**Bos taurus RPL35 Large ribosomal subunit protein uL29**

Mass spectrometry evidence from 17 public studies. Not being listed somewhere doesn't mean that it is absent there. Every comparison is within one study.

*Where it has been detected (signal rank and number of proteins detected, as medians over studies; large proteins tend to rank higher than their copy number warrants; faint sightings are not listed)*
- soft palate epithelial cells (Bos taurus with Foot-and-mouth disease virus)  no. 140 of 2400 (1 study)
- MDBK cells (Bos taurus with Caprine alphaherpesvirus 1)  no. 270 of 3100 (1 study)
- submandibular gland  no. 270 of 3100 (1 study)
- MDBK cells  no. 290 of 3100 (1 study)
- cumulus cells  no. 380 of 2100 (1 study)
- anterior pituitary  no. 550 of 3800 (1 study)
- endometrial epithelial cells  no. 390 of 1700 (1 study)
- peripheral blood lymphocytes  no. 670 of 1900 (1 study)
- sperm  no. 780 of 2100 (2 studies, 420 to 1100)
- testis  no. 1300 of 4400 (1 study)
- kidney  no. 1900 of 5200 (1 study)
- rumen epithelium  no. 1600 of 3000 (1 study)

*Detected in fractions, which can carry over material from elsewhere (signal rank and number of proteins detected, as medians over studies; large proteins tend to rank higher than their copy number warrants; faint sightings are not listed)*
- uterine fluid, extracellular vesicles  no. 240 of 1600 (2 studies, 230 to 250)
- heart, mitochondria  no. 760 of 3500 (1 study)

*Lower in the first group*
- conventional differentiation medium vs undifferentiated myoblasts in myoblast medium [primary bovine myoblast lines derived from skeletal muscle and expanded in culture]: 2-fold (n=2)

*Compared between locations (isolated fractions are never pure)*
- outer cortex region 1 vs outer cortex region 2 [insoluble fraction of lens cortex fiber cells from bovine lenses]: 4.2-fold higher (n=4)